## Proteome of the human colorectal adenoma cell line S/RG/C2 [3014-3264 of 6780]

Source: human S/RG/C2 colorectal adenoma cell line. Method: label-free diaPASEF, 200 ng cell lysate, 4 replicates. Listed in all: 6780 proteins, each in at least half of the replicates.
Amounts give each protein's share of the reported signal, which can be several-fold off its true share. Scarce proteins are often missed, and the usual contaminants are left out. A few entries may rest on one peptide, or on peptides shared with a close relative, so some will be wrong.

| symbol | share (ppm) |
| --- | --- |
| SHROOM3 | 40 |
| GTF3C2 | 40 |
| DNAJB2 | 40 |
| SF3B3 | 40 |
| SORT1 | 40 |
| PPP1R9B | 40 |
| TAX1BP1 | 40 |
| AKR7A3 | 40 |
| C6orf47 | 40 |
| MRPL48 | 40 |
| MRPL27 | 40 |
| MOCS2 | 40 |
| NMNAT3 | 40 |
| NOP56 | 40 |
| ATXN3 | 40 |
| SPPL2B | 40 |
| KXD1 | 40 |
| FKBP11 | 40 |
| RDH11 | 40 |
| PRPF4 | 40 |
| AGK | 40 |
| AGPAT5 | 40 |
| BET1 | 40 |
| PGP | 40 |
| CEPT1 | 40 |
| GTF2B | 40 |
| ZBTB7A | 40 |
| SLK | 40 |
| PRCC | 40 |
| RABGAP1 | 39 |
| TBL1XR1 | 39 |
| SAP130 | 39 |
| YTHDF1 | 39 |
| TMEM184C | 39 |
| MNAT1 | 39 |
| C2orf72 | 39 |
| PTPN23 | 39 |
| LUZP1 | 39 |
| RHOG | 39 |
| TMEM45B | 39 |
| NUP153 | 39 |
| PMS1 | 39 |
| PRKCZ | 39 |
| PLPP3 | 39 |
| ZDHHC13 | 39 |
| UNC5A | 39 |
| ZNHIT3 | 39 |
| LXN | 39 |
| NQO2 | 39 |
| LAMB1 | 39 |
| ARSA | 39 |
| COPS2 | 39 |
| PRSS23 | 39 |
| MKRN1 | 39 |
| PRR15L | 39 |
| MALSU1 | 39 |
| SHC1 | 39 |
| DRG1 | 39 |
| SVIL | 39 |
| WASHC2A | 39 |
| CCDC50 | 39 |
| PTPRE | 39 |
| UACA | 39 |
| PDE3A | 39 |
| FARP1 | 39 |
| VRK1 | 39 |
| ARL6IP4 | 39 |
| MED4 | 39 |
| UBTD2 | 39 |
| GPATCH8 | 39 |
| EHHADH | 39 |
| TRIOBP | 39 |
| BCL9 | 38 |
| AGFG1 | 38 |
| RFC2 | 38 |
| ZNF622 | 38 |
| TRNT1 | 38 |
| KHDRBS3 | 38 |
| ATL3 | 38 |
| SPRY4 | 38 |
| ATF2 | 38 |
| GPATCH1 | 38 |
| NOSIP | 38 |
| SMARCD2 | 38 |
| EDC3 | 38 |
| SNX27 | 38 |
| SEC61A1 | 38 |
| AATF | 38 |
| THEM6 | 38 |
| PSMD3 | 38 |
| UBAP1 | 38 |
| CDX2 | 38 |
| VRK3 | 38 |
| PNPT1 | 38 |
| CLIC5 | 38 |
| FUT6 | 38 |
| CYP4F12 | 38 |
| NCAPH | 38 |
| SHARPIN | 38 |
| PRCP | 38 |
| GLIPR2 | 38 |
| PRRC2A | 38 |
| BCAR1 | 38 |
| IGSF8 | 38 |
| FAM83H | 38 |
| ANKH | 38 |
| AGRN | 38 |
| DOCK7 | 38 |
| MRPS26 | 38 |
| PRAF2 | 38 |
| TNRC6C | 38 |
| MDC1 | 38 |
| CASP8 | 38 |
| C11orf52 | 38 |
| ARHGEF1 | 38 |
| AUH | 38 |
| UGT1A9/UGT1A8 | 38 |
| ERICH1 | 38 |
| SYNE2 | 38 |
| RELCH | 37 |
| AKAP17A | 37 |
| C2orf49 | 37 |
| H3C1/H3-3A/H3-4/… | 37 |
| MPP7 | 37 |
| MMP14 | 37 |
| NDUFAF5 | 37 |
| CENPH | 37 |
| ATXN1L | 37 |
| PCM1 | 37 |
| KPNA2 | 37 |
| CHMP2A | 37 |
| SFSWAP | 37 |
| HEATR3 | 37 |
| ATXN2 | 37 |
| METTL26 | 37 |
| SDHAF3 | 37 |
| ZFPL1 | 37 |
| ARL6IP1 | 37 |
| CRIPT | 37 |
| INF2 | 37 |
| ERVK3-1 | 37 |
| MARK2 | 37 |
| IPO4 | 37 |
| COPS4 | 37 |
| AIFM2 | 37 |
| PRMT5 | 37 |
| ELF3 | 37 |
| TMEM200A | 37 |
| IFT74 | 37 |
| SGF29 | 37 |
| ERCC5 | 37 |
| SEPTIN8 | 37 |
| SFXN3 | 37 |
| ERAL1 | 37 |
| KPNA4 | 37 |
| RPRD1A | 37 |
| CD99L2 | 37 |
| QSOX1 | 37 |
| NPEPL1 | 37 |
| TMEM87B | 37 |
| UQCC6 | 37 |
| FAM117B | 37 |
| RABL3 | 36 |
| NT5C3A | 36 |
| PATJ | 36 |
| LPCAT2 | 36 |
| NDUFAF1 | 36 |
| SEPHS1 | 36 |
| DNAJC10 | 36 |
| MGME1 | 36 |
| COG2 | 36 |
| NEB | 36 |
| EXOC4 | 36 |
| TJAP1 | 36 |
| CRCP | 36 |
| CDC37L1 | 36 |
| CDKN2C | 36 |
| RREB1 | 36 |
| PSMD10 | 36 |
| EPB41L5 | 36 |
| CCDC86 | 36 |
| PRMT1 | 36 |
| LSM1 | 36 |
| NOP58 | 36 |
| SYNRG | 36 |
| POLR1G | 36 |
| CELF2 | 36 |
| VPS45 | 36 |
| AMPD2 | 36 |
| AP2A2 | 36 |
| SLCO2B1 | 36 |
| NEDD4L | 36 |
| ARFGAP2 | 36 |
| RAB29 | 36 |
| RYR2 | 36 |
| NME3 | 36 |
| CAMK2N1 | 36 |
| NUBP2 | 36 |
| SLC25A12 | 36 |
| NGDN | 36 |
| RELA | 36 |
| MZT1 | 36 |
| LMTK2 | 36 |
| LAS1L | 36 |
| GATAD2A | 36 |
| SELENOO | 36 |
| MICOS13 | 36 |
| MICAL2 | 36 |
| ANAPC16 | 36 |
| PTRH2 | 36 |
| YTHDF2 | 36 |
| NECTIN1 | 36 |
| OSTM1 | 36 |
| PPP4C | 35 |
| REPS1 | 35 |
| TBCE | 35 |
| PDF | 35 |
| POGLUT3 | 35 |
| EHMT1 | 35 |
| XRN2 | 35 |
| COPS8 | 35 |
| OAF | 35 |
| CDR2 | 35 |
| NOP10 | 35 |
| MPRIP | 35 |
| CERS2 | 35 |
| MAP2K1 | 35 |
| MT-ATP6 | 35 |
| CDC42SE2 | 35 |
| CDC42BPA | 35 |
| DIS3 | 35 |
| BPNT2 | 35 |
| TWF1 | 35 |
| ODR4 | 35 |
| STX8 | 35 |
| MRPS30 | 35 |
| RNF213 | 35 |
| DDX23 | 35 |
| SH3BP4 | 35 |
| HSPA13 | 35 |
| AARSD1 | 35 |
| HMGCL | 35 |
| RBM12 | 35 |
| GGPS1 | 35 |
| GBF1 | 35 |
| AP3B1 | 35 |
| SBDS | 35 |
| BNIP1 | 35 |
| PPCS | 35 |
| NPEPPS | 35 |
| CDC42EP2 | 35 |